## THY1 (Thy-1 antigen), Canis lupus

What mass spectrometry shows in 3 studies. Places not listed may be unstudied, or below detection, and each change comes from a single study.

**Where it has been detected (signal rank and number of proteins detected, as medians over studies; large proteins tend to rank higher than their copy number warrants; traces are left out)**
- cerebrospinal fluid; rank 68 of 1000 (1 study)

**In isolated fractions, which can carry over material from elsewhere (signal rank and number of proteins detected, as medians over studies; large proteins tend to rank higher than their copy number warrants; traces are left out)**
- cerebrospinal fluid, extracellular vesicles; rank 13 of 670 (2 studies, 11 to 15)
- cerebrospinal fluid, SEC fraction 4; rank 62 of 1100 (1 study)
- cerebrospinal fluid, depleted of abundant proteins; rank 82 of 1100 (1 study)
- dog uterine stromal cells, extracellular vesicles; rank 120 of 2200 (1 study)
- cerebrospinal fluid, SEC fraction 5; rank 190 of 1200 (1 study)

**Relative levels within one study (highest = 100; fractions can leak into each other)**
- fractions of cerebrospinal fluid: extracellular vesicles 100, SEC fraction 4 24, whole 21, depleted of abundant proteins 16, down to SEC fraction 5 2

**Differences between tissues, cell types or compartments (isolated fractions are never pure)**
- SEC fraction 3 (EV-enriched) vs intact CSF — pooled cerebrospinal fluid from dogs — 5-fold higher (n=3)
- SEC fraction 3 vs SEC fraction 4 — pooled cerebrospinal fluid from dogs — 3.1-fold higher (n=3)
- SEC fraction 3 vs SEC fraction 5 — pooled cerebrospinal fluid from dogs — 29-fold higher (n=3)